Gnl3l (G protein nucleolar 3 like), Rattus norvegicus [D3ZMZ9]

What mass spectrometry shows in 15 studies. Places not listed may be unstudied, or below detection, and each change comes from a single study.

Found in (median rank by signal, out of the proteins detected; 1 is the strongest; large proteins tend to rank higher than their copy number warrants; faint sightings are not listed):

heart primordium	no. 1300 of 7200 (1 study)
primitive heart tube	no. 2000 of 7100 (1 study)
kidney tubules	no. 2000 of 5900 (1 study)
cerebellum molecular layer	no. 2100 of 5100 (1 study)
kidney	no. 2700 of 7600 (2 studies, 1900 to 3500)
INS-1 cells	no. 2300 of 5000 (1 study)
bone marrow mesenchymal stromal cells	no. 2800 of 7300 (1 study)
cerebellar white matter	no. 2600 of 4900 (1 study)
R28 cells	no. 2500 of 4200 (1 study)
INS-1E cells	no. 4000 of 10000 (1 study)
glomerulus	no. 3500 of 6200 (1 study)
NR8383 cells	no. 3800 of 6000 (1 study)
heart	no. 4200 of 6700 (1 study)
neurointermediate lobe of pituitary	no. 4500 of 7400 (2 studies, 3700 to 5200)

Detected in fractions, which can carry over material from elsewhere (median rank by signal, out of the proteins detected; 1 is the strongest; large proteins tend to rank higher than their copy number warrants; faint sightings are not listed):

INS-1E cells, nucleus	no. 2100 of 9300 (1 study)
INS-1E cells, membranes	no. 2600 of 9300 (1 study)

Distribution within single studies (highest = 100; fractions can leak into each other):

fractions of INS-1E cells: nucleus 100, membranes 59, whole 32, cytoplasm 13

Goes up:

membrane-enriched fraction of rat L6 myoblast cell line differentiated into myotubes; 3 days of differentiation vs undifferentiated myoblasts: 1.4× (n=3)
membrane-enriched fraction of rat L6 myoblast cell line differentiated into myotubes; 7-day myotubes vs undifferentiated myoblasts: 1.4× (n=3)

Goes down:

rat INS-1E insulinoma cells; thapsigargin 200 nM (16 h) vs untreated: 1.4× (n=2)

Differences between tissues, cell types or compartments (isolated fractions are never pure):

Rattus norvegicus INS-1E cells; cytoplasm vs total lysate: 3.1× lower (n=3)
Rattus norvegicus INS-1E cells; membrane fraction vs total lysate: 1.5× higher (n=3)
Rattus norvegicus INS-1E cells; nucleus vs total lysate: 2.8× higher (n=3)